## Arabidopsis thaliana tetratricopeptide repeat 10 (At3g04710) [AT3G04710]

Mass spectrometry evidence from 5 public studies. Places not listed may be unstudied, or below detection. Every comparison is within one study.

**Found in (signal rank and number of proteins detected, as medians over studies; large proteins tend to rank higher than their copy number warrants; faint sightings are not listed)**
  seedling | #2500 of 5700 (2 studies, 1700 to 3300)
  leaf | #2400 of 3600 (2 studies, 1900 to 2900)

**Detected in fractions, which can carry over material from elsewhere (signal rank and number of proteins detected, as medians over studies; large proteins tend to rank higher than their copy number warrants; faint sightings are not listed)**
  hypocotyl, cytosol | #780 of 2900 (1 study)

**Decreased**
  72 h white light vs 0 h (etiolated) [whole seedlings of Arabidopsis thaliana Col-0 grown 3 days in the dark]: 1.7× (n=3)
  96 h white light vs 0 h (etiolated) [whole seedlings of Arabidopsis thaliana Col-0 grown 3 days in the dark]: 1.5× (n=3)